Proteome of cisplatin-sensitive human MDA-MB-231 triple-negative breast cancer cells [1-262 of 4723]

MDA-MB-231 is a widely used human triple-negative breast cancer cell line that lacks estrogen, progesterone and HER2 receptors and has a mesenchymal-like, invasive character. Whole-cell lysates of the cisplatin-sensitive form of this line were analysed by label-free data-independent acquisition on a trapped ion mobility time-of-flight instrument. Cisplatin is a platinum drug that kills cells by cross-linking DNA.

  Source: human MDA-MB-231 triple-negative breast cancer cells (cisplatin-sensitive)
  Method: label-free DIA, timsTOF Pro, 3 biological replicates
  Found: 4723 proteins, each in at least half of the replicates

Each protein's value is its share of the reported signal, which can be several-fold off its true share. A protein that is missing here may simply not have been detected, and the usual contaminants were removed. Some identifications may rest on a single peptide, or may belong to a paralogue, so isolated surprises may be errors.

rank	gene_name	name	abundance (%)	found_in
1	H2BC12L	Histone H2B type F-S	3	3/3
2	ACTB/ACTG1	Actin, cytoplasmic 1	2.2	3/3
3	H4C1	Histone H4	2.1	3/3
4	HSP90AB1	Heat shock protein HSP 90-beta	1.3	3/3
5	RPS27A	Ubiquitin-ribosomal protein eS31 fusion protein	0.96	3/3
6	HSPA8	Heat shock cognate 71 kDa protein	0.96	3/3
7	S100A4	Protein S100-A4	0.82	3/3
8	VIM	Vimentin	0.75	3/3
9	PPIA	Peptidyl-prolyl cis-trans isomerase A	0.73	3/3
10	H1-4/H1-3	Histone H1.4	0.69	3/3
11	EEF1A1/EEF1A1P5	Elongation factor 1-alpha 1	0.68	3/3
12	H3-7	Histone H3-7	0.68	3/3
13	RAN	GTP-binding nuclear protein Ran	0.62	3/3
14	TUBA4A	Tubulin alpha-4A chain	0.54	3/3
15	HSPA5	Endoplasmic reticulum chaperone BiP	0.53	3/3
16	ACTBL2	Beta-actin-like protein 2	0.52	3/3
17	PFN1	Profilin-1	0.52	3/3
18	HSP90AA1	Heat shock protein HSP 90-alpha	0.43	3/3
19	RPS8	Small ribosomal subunit protein eS8	0.42	3/3
20	H2AC21	Histone H2A type 2-B	0.41	3/3
21	CFL1	Cofilin-1	0.4	3/3
22	PDIA3	Protein disulfide-isomerase A3	0.39	3/3
23	PRDX1	Peroxiredoxin-1	0.39	3/3
24	NME1	Nucleoside diphosphate kinase A	0.37	3/3
25	GAPDH	Glyceraldehyde-3-phosphate dehydrogenase	0.37	3/3
26	HSP90B1	Endoplasmin	0.36	3/3
27	AHNAK	Neuroblast differentiation-associated protein AHNAK	0.35	3/3
28	RPL23A	Large ribosomal subunit protein uL23	0.35	3/3
29	MDH2	Malate dehydrogenase, mitochondrial	0.35	3/3
30	RPS6	Small ribosomal subunit protein eS6	0.33	3/3
31	PKM	Pyruvate kinase PKM	0.33	3/3
32	RPS18	Small ribosomal subunit protein uS13	0.32	3/3
33	RPL4	Large ribosomal subunit protein uL4	0.32	3/3
34	NME2P1/NME2	Putative nucleoside diphosphate kinase	0.32	3/3
35	MSN	Moesin	0.32	3/3
36	RPS9	Small ribosomal subunit protein uS4	0.31	3/3
37	EEF2	Elongation factor 2	0.3	3/3
38	TUBA1A	Tubulin alpha-1A chain	0.3	3/3
39	EEF1G	Elongation factor 1-gamma	0.3	3/3
40	LGALS1	Galectin-1	0.3	3/3
41	H1-5	Histone H1.5	0.3	3/3
42	ACTN4	Alpha-actinin-4	0.28	3/3
43	HNRNPD	Heterogeneous nuclear ribonucleoprotein D0	0.28	3/3
44	TUBB	Tubulin beta chain	0.28	3/3
45	RPS25	Small ribosomal subunit protein eS25	0.28	3/3
46	RPS28	Small ribosomal subunit protein eS28	0.28	3/3
47	RAB1B	Ras-related protein Rab-1B	0.27	3/3
48	ENO1	Alpha-enolase	0.27	3/3
49	SLC25A5	ADP/ATP translocase 2	0.26	3/3
50	ALDOA	Fructose-bisphosphate aldolase A	0.26	3/3
51	HNRNPA2B1	Heterogeneous nuclear ribonucleoproteins A2/B1	0.25	3/3
52	ANXA2	Annexin A2	0.25	3/3
53	ATP5F1A	ATP synthase F(1) complex subunit alpha, mitochondrial	0.25	3/3
54	RPS3	Small ribosomal subunit protein uS3	0.25	3/3
55	TUBB4B	Tubulin beta-4B chain	0.24	3/3
56	RACK1	Small ribosomal subunit protein RACK1	0.24	3/3
57	RPSA	Small ribosomal subunit protein uS2	0.24	3/3
58	LDHA	L-lactate dehydrogenase A chain	0.23	3/3
59	SLC25A3	Solute carrier family 25 member 3	0.23	3/3
60	RPS2	Small ribosomal subunit protein uS5	0.23	3/3
61	HSPA9	Stress-70 protein, mitochondrial	0.23	3/3
62	MDH1	Malate dehydrogenase, cytoplasmic	0.23	3/3
63	LMNA	Prelamin-A/C	0.22	3/3
64	HNRNPU	Heterogeneous nuclear ribonucleoprotein U	0.22	3/3
65	RPS16	Small ribosomal subunit protein uS9	0.22	3/3
66	RPS14	Small ribosomal subunit protein uS11	0.22	3/3
67	RPS4X	Small ribosomal subunit protein eS4, X isoform	0.22	3/3
68	H3C1/H3-3A/H3-4/…	Histone H3.1	0.22	3/3
69	PHGDH	D-3-phosphoglycerate dehydrogenase	0.22	3/3
70	RPS3A	Small ribosomal subunit protein eS1	0.21	3/3
71	MYL6	Myosin light polypeptide 6	0.21	3/3
72	PRDX4	Peroxiredoxin-4	0.21	3/3
73	NPM1	Nucleophosmin	0.21	3/3
74	RPL26	Large ribosomal subunit protein uL24	0.2	3/3
75	RPS27	Small ribosomal subunit protein eS27	0.2	3/3
76	HNRNPK	Heterogeneous nuclear ribonucleoprotein K	0.2	3/3
77	CS	Citrate synthase, mitochondrial	0.19	3/3
78	CCT8	T-complex protein 1 subunit theta	0.19	3/3
79	ATP5F1B	ATP synthase F(1) complex subunit beta, mitochondrial	0.19	3/3
80	RPL31	Large ribosomal subunit protein eL31	0.19	3/3
81	RPL12	Large ribosomal subunit protein uL11	0.19	3/3
82	P4HB	Protein disulfide-isomerase	0.19	3/3
83	RPL36	Large ribosomal subunit protein eL36	0.18	3/3
84	YWHAE	14-3-3 protein epsilon	0.18	3/3
85	RHOA	Transforming protein RhoA	0.18	3/3
86	PEBP1	Phosphatidylethanolamine-binding protein 1	0.18	3/3
87	RPL13	Large ribosomal subunit protein eL13	0.18	3/3
88	VCP	Transitional endoplasmic reticulum ATPase	0.18	3/3
89	H2AZ1/H2AZ2	Histone H2A.Z	0.18	3/3
90	EEF1D	Elongation factor 1-delta	0.18	3/3
91	RPL27A	Large ribosomal subunit protein uL15	0.18	3/3
92	RAB28	Ras-related protein Rab-28	0.18	2/3
93	HSPE1	10 kDa heat shock protein, mitochondrial	0.18	3/3
94	HSPD1	60 kDa heat shock protein, mitochondrial	0.18	3/3
95	FLNA	Filamin-A	0.17	3/3
96	SET	Protein SET	0.17	3/3
97	RPS15A	Small ribosomal subunit protein uS8	0.17	3/3
98	PPIB	Peptidyl-prolyl cis-trans isomerase B	0.17	3/3
99	RPL10	Large ribosomal subunit protein uL16	0.17	3/3
100	SHMT2	Serine hydroxymethyltransferase, mitochondrial	0.17	3/3
101	RPS19	Small ribosomal subunit protein eS19	0.17	3/3
102	ESD	S-formylglutathione hydrolase	0.17	3/3
103	RPS5	Small ribosomal subunit protein uS7	0.17	3/3
104	PSAT1	Phosphoserine aminotransferase	0.17	3/3
105	TCP1	T-complex protein 1 subunit alpha	0.16	3/3
106	RAB14	Ras-related protein Rab-14	0.16	3/3
107	CANX	Calnexin	0.16	3/3
108	S100A11	Protein S100-A11	0.16	3/3
109	EIF4A1	Eukaryotic initiation factor 4A-I	0.16	3/3
110	RPL19	Large ribosomal subunit protein eL19	0.16	3/3
111	S100A6	Protein S100-A6	0.16	3/3
112	RPL36A	Large ribosomal subunit protein eL42	0.16	3/3
113	SERPINH1	Serpin H1	0.16	3/3
114	RPL35	Large ribosomal subunit protein uL29	0.16	3/3
115	RPS11	Small ribosomal subunit protein uS17	0.16	3/3
116	GSTM5	Glutathione S-transferase Mu 5	0.16	3/3
117	EIF5A	Eukaryotic translation initiation factor 5A-1	0.16	3/3
118	PCBP2	Poly(rC)-binding protein 2	0.16	3/3
119	EEF1B2	Elongation factor 1-beta	0.15	3/3
120	RPL34	Large ribosomal subunit protein eL34	0.15	3/3
121	RPL13A	Large ribosomal subunit protein uL13	0.15	3/3
122	PCNA	Proliferating cell nuclear antigen	0.15	3/3
123	RPLP0	Large ribosomal subunit protein uL10	0.15	3/3
124	RPS12	Small ribosomal subunit protein eS12	0.15	3/3
125	DDX17	Probable ATP-dependent RNA helicase DDX17	0.15	3/3
126	RPL8	Large ribosomal subunit protein uL2	0.15	3/3
127	PCBP1	Poly(rC)-binding protein 1	0.15	3/3
128	PRDX6	Peroxiredoxin-6	0.15	3/3
129	RPS20	Small ribosomal subunit protein uS10	0.14	3/3
130	RPS7	Small ribosomal subunit protein eS7	0.14	3/3
131	SFN	14-3-3 protein sigma	0.14	3/3
132	RPL10A	Large ribosomal subunit protein uL1	0.14	3/3
133	RPL27	Large ribosomal subunit protein eL27	0.14	3/3
134	SRSF6	Serine/arginine-rich splicing factor 6	0.14	3/3
135	RPL3	Large ribosomal subunit protein uL3	0.14	3/3
136	SLC25A4	ADP/ATP translocase 1	0.14	3/3
137	MYH9	Myosin-9	0.14	3/3
138	TPI1	Triosephosphate isomerase	0.14	3/3
139	GCN1	Stalled ribosome sensor GCN1	0.13	3/3
140	NCL	Nucleolin	0.13	3/3
141	RPL11	Large ribosomal subunit protein uL5	0.13	3/3
142	PTMA	Prothymosin alpha	0.13	3/3
143	RPL23	Large ribosomal subunit protein uL14	0.13	3/3
144	CALR	Calreticulin	0.13	3/3
145	PSAP	Prosaposin	0.13	3/3
146	CCT6A	T-complex protein 1 subunit zeta	0.13	3/3
147	RPL7A	Large ribosomal subunit protein eL8	0.13	3/3
148	RPS26	Small ribosomal subunit protein eS26	0.13	3/3
149	SRSF1	Serine/arginine-rich splicing factor 1	0.13	3/3
150	PGK1	Phosphoglycerate kinase 1	0.12	3/3
151	CLTC	Clathrin heavy chain 1	0.12	3/3
152	RPL5	Large ribosomal subunit protein uL18	0.12	3/3
153	TPM2	Tropomyosin beta chain	0.12	3/3
154	SRSF2	Serine/arginine-rich splicing factor 2	0.12	3/3
155	BANF1	Barrier-to-autointegration factor	0.12	3/3
156	HINT1	Adenosine 5'-monophosphoramidase HINT1	0.12	3/3
157	TAGLN2	Transgelin-2	0.12	3/3
158	PDIA6	Protein disulfide-isomerase A6	0.12	3/3
159	LDHB	L-lactate dehydrogenase B chain	0.12	3/3
160	FBL	rRNA 2'-O-methyltransferase fibrillarin	0.12	3/3
161	FSCN1	Fascin	0.12	3/3
162	PSMA1	Proteasome subunit alpha type-1	0.12	3/3
163	PABPC1	Polyadenylate-binding protein 1	0.12	3/3
164	ASS1	Argininosuccinate synthase	0.11	3/3
165	RPL6	Large ribosomal subunit protein eL6	0.11	3/3
166	UBE2N	Ubiquitin-conjugating enzyme E2 N	0.11	3/3
167	EZR	Ezrin	0.11	3/3
168	PGAM1	Phosphoglycerate mutase 1	0.11	3/3
169	CCT7	T-complex protein 1 subunit eta	0.11	3/3
170	ANP32B	Acidic leucine-rich nuclear phosphoprotein 32 family member B	0.11	3/3
171	SYNCRIP	Heterogeneous nuclear ribonucleoprotein Q	0.11	3/3
172	LRRC59	Leucine-rich repeat-containing protein 59	0.11	3/3
173	RPL7	Large ribosomal subunit protein uL30	0.11	3/3
174	ASNS	Asparagine synthetase [glutamine-hydrolyzing]	0.11	3/3
175	SUMO3	Small ubiquitin-related modifier 3	0.11	3/3
176	RPL15	Large ribosomal subunit protein eL15	0.11	3/3
177	CCT4	T-complex protein 1 subunit delta	0.11	3/3
178	CLIC1	Chloride intracellular channel protein 1	0.11	3/3
179	VDAC1	Non-selective voltage-gated ion channel VDAC1	0.11	3/3
180	YWHAZ	14-3-3 protein zeta/delta	0.11	3/3
181	RAC1	Ras-related C3 botulinum toxin substrate 1	0.11	3/3
182	STMN1	Stathmin	0.1	3/3
183	YWHAQ	14-3-3 protein theta	0.1	3/3
184	ATP1A1	Sodium/potassium-transporting ATPase subunit alpha-1	0.1	3/3
185	HNRNPH1	Heterogeneous nuclear ribonucleoprotein H	0.1	3/3
186	HNRNPC	Heterogeneous nuclear ribonucleoproteins C1/C2	0.1	3/3
187	RPL18	Large ribosomal subunit protein eL18	0.1	3/3
188	LGALS3	Galectin-3	0.1	3/3
189	ANXA1	Annexin A1	0.1	3/3
190	YWHAG	14-3-3 protein gamma	0.1	3/3
191	GNAI2	Guanine nucleotide-binding protein G(i) subunit alpha-2	0.1	3/3
192	TKT	Transketolase	0.1	3/3
193	PTGES3	Prostaglandin E synthase 3	0.1	3/3
194	RPL30	Large ribosomal subunit protein eL30	0.098	3/3
195	TXN	Thioredoxin	0.098	3/3
196	RPL18A	Large ribosomal subunit protein eL20	0.098	3/3
197	ARF3/ARF1	ADP-ribosylation factor 3	0.098	3/3
198	TRAP1	Heat shock protein 75 kDa, mitochondrial	0.097	3/3
199	TUFM	Elongation factor Tu, mitochondrial	0.097	3/3
200	ACO2	Aconitate hydratase, mitochondrial	0.097	3/3
201	HMGB1	High mobility group protein B1	0.097	3/3
202	CCT3	T-complex protein 1 subunit gamma	0.096	3/3
203	RPL17	Large ribosomal subunit protein uL22	0.096	3/3
204	PHB1	Prohibitin 1	0.096	3/3
205	RAB11B	Ras-related protein Rab-11B	0.096	3/3
206	STMN2	Stathmin-2	0.095	3/3
207	YBX1	Y-box-binding protein 1	0.095	3/3
208	UBE2I	SUMO-conjugating enzyme UBC9	0.095	3/3
209	SFPQ	Splicing factor, proline- and glutamine-rich	0.094	3/3
210	RPS13	Small ribosomal subunit protein uS15	0.094	3/3
211	PRDX5	Peroxiredoxin-5, mitochondrial	0.093	3/3
212	AARS1	Alanine--tRNA ligase, cytoplasmic	0.093	3/3
213	FAU	Ubiquitin-like FUBI-ribosomal protein eS30 fusion protein	0.092	3/3
214	AKR1B1	Aldo-keto reductase family 1 member B1	0.092	3/3
215	PSMA4	Proteasome subunit alpha type-4	0.092	3/3
216	RPL35A	Large ribosomal subunit protein eL33	0.092	3/3
217	ANXA5	Annexin A5	0.092	3/3
218	ENO3	Beta-enolase	0.092	3/3
219	RPL37A	Large ribosomal subunit protein eL43	0.091	3/3
220	MYL12B/MYL12A	Myosin regulatory light chain 12B	0.09	3/3
221	RPN2	Dolichyl-diphosphooligosaccharide--protein glycosyltransferase subunit 2	0.09	3/3
222	RPL22L1	Ribosomal protein eL22-like	0.09	3/3
223	GSN	Gelsolin	0.089	3/3
224	COX5B	Cytochrome c oxidase subunit 5B, mitochondrial	0.089	3/3
225	RPLP2	Large ribosomal subunit protein P2	0.089	3/3
226	ATP5F1D	ATP synthase F(1) complex subunit delta, mitochondrial	0.088	3/3
227	DDX39B	Spliceosome RNA helicase DDX39B	0.088	3/3
228	RPL24	Large ribosomal subunit protein eL24	0.087	3/3
229	IDH3A	Isocitrate dehydrogenase [NAD] subunit alpha, mitochondrial	0.087	3/3
230	DDOST	Dolichyl-diphosphooligosaccharide--protein glycosyltransferase 48 kDa subunit	0.086	3/3
231	CDC42	Cell division control protein 42 homolog	0.086	3/3
232	RANBP1	Ran-specific GTPase-activating protein	0.086	3/3
233	CLTA	Clathrin light chain A	0.085	3/3
234	PAPSS1	Bifunctional 3'-phosphoadenosine 5'-phosphosulfate synthase 1	0.085	3/3
235	TPM3	Tropomyosin alpha-3 chain	0.082	3/3
236	RAP1A	Ras-related protein Rap-1A	0.082	3/3
237	SERPINB6	Serpin B6	0.082	3/3
238	PSMA7	Proteasome subunit alpha type-7	0.082	3/3
239	STIP1	Stress-induced-phosphoprotein 1	0.081	3/3
240	DDX5	Probable ATP-dependent RNA helicase DDX5	0.081	3/3
241	PSMB7	Proteasome subunit beta type-7	0.08	3/3
242	VDAC2	Non-selective voltage-gated ion channel VDAC2	0.08	3/3
243	SARS1	Serine--tRNA ligase, cytoplasmic	0.08	3/3
244	USP47	Ubiquitin carboxyl-terminal hydrolase 47	0.08	3/3
245	FKBP4	Peptidyl-prolyl cis-trans isomerase FKBP4	0.079	3/3
246	PTBP1	Polypyrimidine tract-binding protein 1	0.078	3/3
247	RPL28	Large ribosomal subunit protein eL28	0.078	3/3
248	HNRNPAB	Heterogeneous nuclear ribonucleoprotein A/B	0.077	3/3
249	PA2G4	Proliferation-associated protein 2G4	0.077	3/3
250	RPN1	Dolichyl-diphosphooligosaccharide--protein glycosyltransferase subunit 1	0.077	3/3
251	ARHGDIA	Rho GDP-dissociation inhibitor 1	0.077	3/3
252	UBA1	Ubiquitin-like modifier-activating enzyme 1	0.077	3/3
253	RAB7A	Ras-related protein Rab-7a	0.077	3/3
254	RBBP7	Histone-binding protein RBBP7	0.076	3/3
255	CLIC4	Chloride intracellular channel protein 4	0.076	3/3
256	SRSF3	Serine/arginine-rich splicing factor 3	0.075	3/3
257	MT2A/MT1E/MT1G/…	Metallothionein-2	0.075	3/3
258	GSTO1	Glutathione S-transferase omega-1	0.074	3/3
259	ACTG2	Actin, gamma-enteric smooth muscle	0.074	3/3
260	UBE2V2	Ubiquitin-conjugating enzyme E2 variant 2	0.074	3/3
261	PGD	6-phosphogluconate dehydrogenase, decarboxylating	0.074	3/3
262	YWHAH	14-3-3 protein eta	0.073	3/3

The most abundant proteins are histones, cytoplasmic actin, HSP90 and HSC70 chaperones, ribosomal proteins and glycolytic enzymes, as expected for a proliferating cell line. Vimentin, S100A4 and galectin-1 rank high, in keeping with the mesenchymal phenotype of these cells.